Steroids and phthalate metabolite in male fetal rat liver after maternal DEHP exposure

Pregnant Sprague-Dawley rats on a control diet were or were not exposed to the plasticizer di(2-ethylhexyl) phthalate (DEHP). Male fetal livers were analysed with a targeted LC-MS/MS panel of steroid hormones plus mono(2-ethylhexyl) phthalate (MEHP), the primary hydrolysis product of DEHP.

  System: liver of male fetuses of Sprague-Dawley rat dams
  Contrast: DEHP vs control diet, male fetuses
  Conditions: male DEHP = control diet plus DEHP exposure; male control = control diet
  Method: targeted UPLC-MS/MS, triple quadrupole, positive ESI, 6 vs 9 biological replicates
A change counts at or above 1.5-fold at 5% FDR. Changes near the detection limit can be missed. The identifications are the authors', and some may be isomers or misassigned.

Of 14 compounds tested, 1 was higher and none lower in “male DEHP” than in “male control”.

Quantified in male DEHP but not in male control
Compound	Replicates detected
Mono(2-ethylhexyl) phthalate	6/6

MEHP appears only in livers from exposed litters, which confirms fetal exposure to the phthalate metabolite. None of the measured steroids passed the threshold for change.